Title: SCD5, Protein SCD5 in Saccharomyces cerevisiae

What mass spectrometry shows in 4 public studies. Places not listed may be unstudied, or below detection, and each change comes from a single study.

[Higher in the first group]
tunicamycin (4 h) vs untreated, in rpn4 deletion cells — wild-type Saccharomyces cerevisiae cells grown in SCD medium — 1.7× (n=4)

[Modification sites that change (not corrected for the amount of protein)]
S338 phosphorylation (P34758): rapamycin for 1 h vs untreated, in npr1 deletion cells — Saccharomyces cerevisiae cells grown in synthetic dextrose complete medium — 2.9× lower (n=3)
S564 phosphorylation (P34758): rapamycin for 1 h vs untreated, in npr1 deletion cells — Saccharomyces cerevisiae cells grown in synthetic dextrose complete medium — 1.5× higher (n=3)
S564 phosphorylation (P34758): starvation vs exponential growth — Saccharomyces cerevisiae BY4741 cells — 1.6× higher (n=2)
S57 phosphorylation (P34758): starvation vs exponential growth — Saccharomyces cerevisiae BY4741 cells — 24× higher (n=2)
S608 phosphorylation (P34758): nitrogen starvation vs exponential growth, wild type — Saccharomyces cerevisiae wild-type cells grown in synthetic dextrose complete medium — 1.8× higher (n=6)
T450 phosphorylation (P34758): starvation vs exponential growth — Saccharomyces cerevisiae BY4741 cells — 2.2× higher (n=2)